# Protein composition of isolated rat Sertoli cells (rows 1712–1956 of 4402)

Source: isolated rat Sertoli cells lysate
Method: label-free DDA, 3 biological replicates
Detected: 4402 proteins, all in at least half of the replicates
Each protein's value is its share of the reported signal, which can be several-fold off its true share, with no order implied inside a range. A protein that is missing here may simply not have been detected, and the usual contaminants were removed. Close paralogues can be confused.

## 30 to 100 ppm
Aarsd1 (Alanyl-tRNA editing protein Aarsd1); Abca5 (Cholesterol transporter ABCA5); Abcb7 (ATP-binding cassette sub-family B member 7, mitochondrial); Abcd3 (ATP-binding cassette sub-family D member 3); Abhd16a (Protein ABHD16A); Acat2 (Acetyl-CoA acetyltransferase, cytosolic); Actl7b (Actin-like protein 7B); Actr1b (ARP1 actin-related protein 1 homolog B (Yeast)); Adam10 (Disintegrin and metalloproteinase domain-containing protein 10); Adsl (Adenylosuccinate lyase); Adss (Adenylosuccinate synthetase isozyme 2); Agfg2 (ArfGAP with FG repeats 2); Ago1 (Argonaute 1, RISC catalytic component); Aif1 (Allograft inflammatory factor 1); Akr1c9 (3-alpha-hydroxysteroid dehydrogenase); Aldh3a2 (Fatty aldehyde dehydrogenase); Aldh5a1 (Aldehyde dehydrogenase family 5, subfamily A1); Alg11 (ALG11, alpha-1,2-mannosyltransferase); Ankrd24 (Ankyrin repeat domain 24); App (Amyloid-beta precursor protein); Arf6 (ADP-ribosylation factor 6); Arfgap2 (ADP-ribosylation factor GTPase-activating protein 2); Asl (Argininosuccinate lyase); Aspscr1 (ASPSCR1, UBX domain-containing tether for SLC2A4); Atp9a (Phospholipid-transporting ATPase).
B3glct (Uncharacterized protein); Bckdha (Branched chain ketoacid dehydrogenase E1, alpha polypeptide); Cab39 (Calcium-binding protein 39); Capn2 (Calpain-2 catalytic subunit); Capns1 (Calpain small subunit 1); Caprin1 (Caprin-1); Card19 (Caspase recruitment domain family, member 19); Cbl (Cbl proto-oncogene); Ccs (Copper chaperone for superoxide dismutase); Cdk7 (Cyclin-dependent kinase 7); Chchd6 (MICOS complex subunit Mic25); Clasp1 (Cytoplasmic linker-associated protein 1); Clcn5 (H(+)/Cl(-) exchange transporter 5); Clpp (ATP-dependent Clp protease proteolytic subunit); Clptm1 (Cleft lip and palate associated transmembrane protein 1); Cltb (Clathrin light chain B); Cmtr1 (Cap-specific mRNA (nucleoside-2'-O-)-methyltransferase 1); Cnot3 (CCR4-NOT transcription complex, subunit 3); Coasy (Coenzyme A synthase); Cog3 (Component of oligomeric golgi complex 3); Col5a1 (Collagen alpha-1(V) chain); Cope (Coatomer protein complex, subunit epsilon); Coq9 (Ubiquinone biosynthesis protein COQ9, mitochondrial); Cpox (Oxygen-dependent coproporphyrinogen-III oxidase, mitochondrial); CQ062_RAT (Uncharacterized protein C17orf62 homolog).
Crkl (Crk-like protein); Csrp2 (Cysteine and glycine-rich protein 2); Ctdp1 (CTD phosphatase subunit 1); Cul4a (Cullin 4A); Cwf19l1 (CWF19-like 1, cell cycle control (S. pombe)); Cyp27a1 (RCG24013, isoform CRA_a); Dcaf1 (Uncharacterized protein); Dclk1 (Serine/threonine-protein kinase DCLK1); Dcp1a (Decapping mRNA 1A); Ddah2 (Putative hydrolase DDAH2); Ddhd2 (DDHD domain containing 2); Ddx1 (ATP-dependent RNA helicase DDX1); Ddx4 (Putative ATP-dependent RNA helicase DDX4); Dhfr (Dihydrofolate reductase); Diaph1 (Protein diaphanous homolog 1); Dmrt1 (Doublesex and mab-3 related transcription factor 1); Dnaja1 (DnaJ homolog subfamily A member 1); Dock1 (Dedicator of cyto-kinesis 1); Dpm1 (Dolichyl-phosphate mannosyltransferase subunit 1, catalytic); Drg2 (Developmentally-regulated GTP-binding protein 2); Dynlrb2 (Dynein light chain roadblock); Eef1e1 (Eukaryotic translation elongation factor 1 epsilon 1); Eif2b5 (Translation initiation factor eIF2B subunit epsilon); Eif3b (Eukaryotic translation initiation factor 3 subunit B); Eif4b (Eukaryotic translation initiation factor 4B).
Eif5a (Eukaryotic translation initiation factor 5A-1); Elp3 (Elongator complex protein 3); Emc4 (ER membrane protein complex subunit 4); Enpp5 (Ectonucleotide pyrophosphatase/phosphodiesterase family member 5); Epb41l3 (Erythrocyte membrane protein band 4.1-like 3); Esyt2 (Extended synaptotagmin 2); Exoc7 (Exocyst complex component 7); Exoc8 (Exocyst complex component 8); Fam107b (Protein FAM107B); Fam118b (Protein FAM118B); Fam129b (Niban-like protein 1); Fam175b (Family with sequence similarity 175, member B); Fdx1 (Adrenodoxin, mitochondrial); Fmo5 (Flavin-containing monooxygenase 5); Fth1 (Ferritin); Gatad2b (GATA zinc finger domain containing 2B); Gcdh (Glutaryl-CoA dehydrogenase); Gclm (Glutamate--cysteine ligase regulatory subunit); Get4 (Golgi to ER traffic protein 4); Golph3 (Golgi phosphoprotein 3); Gpnmb (Transmembrane glycoprotein NMB); Grhpr (Glyoxylate and hydroxypyruvate reductase); Gtf2i (General transcription factor II-I); Gusb (Beta-glucuronidase); H2afz (Histone H2A).
Hdac6 (Histone deacetylase); Hip1 (Huntingtin interacting protein 1, isoform CRA_a); Hn1l (HN1-like protein); Hnrnpa0 (Hypothetical protein LOC681410); Hnrnpa1 (Heterogeneous nuclear ribonucleoprotein A1); Hnrnph1 (Heterogeneous nuclear ribonucleoprotein H); Homer3 (Homer protein homolog 3); Hook3; Hspa1l (Heat shock 70 kDa protein 1-like); Impdh2 (Inosine-5'-monophosphate dehydrogenase 2); Isoc2 (Isochorismatase domain-containing protein 2); Itga5 (Integrin alpha 5 (Mapped)); Kdm1a (Lysine demethylase 1A); Kif15 (Kinesin-like protein KIF15); Kif3a (Kinesin-like protein); L2hgdh (L-2-hydroxyglutarate dehydrogenase); Lamc1 (Laminin subunit gamma 1); Larp1 (La ribonucleoprotein domain family, member 1); Lman2l (Lectin, mannose-binding 2-like); LOC100360726 (Crystallin beta-gamma domain containing 3); LOC100911130 (Mitochondrial import inner membrane translocase subunit TIM17); LOC100911483 (NADH dehydrogenase [ubiquinone] 1 alpha subcomplex subunit 13-like); LOC100912604 (Spermidine synthase); LOC108348078 (ATP-dependent zinc metalloprotease YME1L1-like); LOC691931 (Family with sequence similarity 241 member A).
Lrrc8a (Volume-regulated anion channel subunit LRRC8A); Lyzl6 (Lysozyme); M0R7E6 (Uncharacterized protein); Map7d2 (MAP7 domain-containing protein 2); Mcm3 (DNA helicase); Mcm5 (DNA helicase); Mcmbp (Mini-chromosome maintenance complex-binding protein); Mecp2 (Methyl-CpG-binding protein 2); Mgst3 (Microsomal glutathione S-transferase 3); Mipep (Mitochondrial intermediate peptidase); Mlec (Malectin); Mlkl (Mixed lineage kinase domain-like pseudokinase); Mob4 (MOB-like protein phocein); Mrpl12 (Mitochondrial ribosomal protein L12); Msh6 (MutS homolog 6); Myo9b (Unconventional myosin-IXb); Naa25 (N-alpha-acetyltransferase 25, NatB auxiliary subunit); Ncapg (Non-SMC condensin I complex, subunit G); ND4 (NADH-ubiquinone oxidoreductase chain 4); Nenf (Neudesin); Nfs1 (Cysteine desulfurase); Nfu1 (Histone cell cycle regulation defective interacting protein 5 (Predicted), isoform CRA_a); Nhlrc2 (NHL repeat containing 2 (Predicted)); Nptn (Neuroplastin); Nudcd2 (NudC domain-containing protein 2).
Nudt14 (Nudix (Nucleoside diphosphate linked moiety X)-type motif 14 (Predicted)); Odf2 (Outer dense fiber of sperm tails 2, isoform CRA_e); Ormdl3 (ORM1-like protein 3); Osbpl9 (Oxysterol-binding protein); Oxsr1 (Oxidative-stress responsive 1 (Predicted)); Pacsin2 (Protein kinase C and casein kinase substrate in neurons 2 protein); Parp1 (Poly [ADP-ribose] polymerase 1); Parp12 (Poly (ADP-ribose) polymerase family, member 12); Pcnp (PEST proteolytic signal-containing nuclear protein); Pds5b (Sister chromatid cohesion protein PDS5 homolog B); Pdxk (Pyridoxal kinase); Pfdn6 (H2-K region expressed gene 2, rat orthologue); Phyhipl (Phytanoyl-CoA hydroxylase-interacting protein-like); Pigk (Phosphatidylinositol glycan anchor biosynthesis, class K); Pigs (GPI-anchor transamidase component PIGS); Plxnc1 (Plexin C1); Pmm2 (Phosphomannomutase); Pnpla8 (Calcium-independent phospholipase A2-gamma); Polr1c (Polymerase (RNA) I polypeptide C); Psmd9 (26S proteasome non-ATPase regulatory subunit 9); Psmg2 (Proteasome assembly chaperone 2); Pspc1 (Paraspeckle component 1); Ptges2 (Prostaglandin E synthase 2); Pura (Transcriptional activator protein Pur-alpha); Pus7 (Pseudouridylate synthase 7).
Rad23a (RAD23 homolog A, nucleotide excision repair protein); Ranbp1 (RAN-binding protein 1); Recql (ATP-dependent DNA helicase Q1); Rfc3 (Replication factor C (Activator 1) 3); Rfc5 (Replication factor C (Activator 1) 5); RGD1559896 (Similar to RIKEN cDNA 2310022B05); RGD1564420 (WASH complex subunit 5); Rheb (GTP-binding protein Rheb); Rhpn2 (Rhophilin, Rho GTPase binding protein 2 (Predicted)); Riox2 (Ribosomal oxygenase 2); Rmdn1 (Regulator of microtubule dynamics protein 1); Rnaseh2a (Ribonuclease H2 subunit A); Rnf214 (Ring finger protein 214); Rpl17 (60S ribosomal protein L17); Rps2-ps6 (RCG34378, isoform CRA_h); Rps6 (Small ribosomal subunit protein eS6); Sept7 (Septin-7); Serbp1 (Plasminogen activator inhibitor 1 RNA-binding protein); Siae (Sialate O-acetylesterase); Sil1 (Nucleotide exchange factor SIL1); Slc9a1 (Sodium/hydrogen exchanger 1); Smarca4 (Transcription activator BRG1); Smc1a (Structural maintenance of chromosomes protein 1A); Snrpa1 (Small nuclear ribonucleoprotein polypeptide A'); Snrpd3 (RCG60635, isoform CRA_b).
Snrpg (RCG56468, isoform CRA_b); Sntb2 (Syntrophin, beta 2); Sort1 (Sortilin); Spa17 (Sperm surface protein Sp17); Spata20 (Spermatogenesis-associated protein 20); Sptan1 (Spectrin alpha chain, non-erythrocytic 1); Srsf7 (RCG61762, isoform CRA_d); Sssca1 (Mammary tumor virus receptor 2, isoform CRA_a); Stam (Signal transducing adaptor molecule); Strn3 (Striatin-3); Stx4 (Syntaxin-4); Syce1l (Synaptonemal complex central element protein 1-like); Syvn1 (Syvn1 protein); Tbc1d17 (TBC1 domain family, member 17); Tbcel (Tubulin-specific chaperone cofactor E-like protein); Tex10 (Testis expressed gene 10 (Predicted)); Tgfb2 (Transforming growth factor beta-2); Tmem205 (RGD1563250 (Predicted), isoform CRA_a); Tmem256 (Putative uncharacterized protein RGD1563438_predicted); Tmod3 (RCG25684, isoform CRA_a); Tom1 (Target of myb1 homolog (Chicken)); Top2b (DNA topoisomerase 2); Trappc11 (Trafficking protein particle complex 11); Trappc12 (Trafficking protein particle complex 12); Triobp (TRIO and F-actin binding protein).
Trip11 (Thyroid hormone receptor interactor 11); Trnt1 (tRNA nucleotidyl transferase 1); Tsks (Testis-specific serine kinase substrate); Txnrd2 (Thioredoxin reductase 2, isoform CRA_a); Ube2z (Ubiquitin-conjugating enzyme E2 Z); Ube4b (Ubiquitination factor E4B); Ubl4a (Ubiquitin-like protein 4A); Ubqln2 (Ubiquilin 2); Ubxn1 (UBX domain-containing protein 1); Ubxn7 (UBX domain-containing protein 7); Uchl5 (Ubiquitin C-terminal hydrolase L5); Uggt1 (UDP-glucose:glycoprotein glucosyltransferase 1); Usp19 (RCG25629, isoform CRA_a); Vac14 (Protein VAC14 homolog); Vps4b (Vacuolar protein sorting 4 homolog B); Vps51 (Uncharacterized protein); Wdr19 (WD repeat domain 19); Xrn1 (5'-3' exoribonuclease 1); Yes1 (Tyrosine-protein kinase); Yipf4 (Protein YIPF4).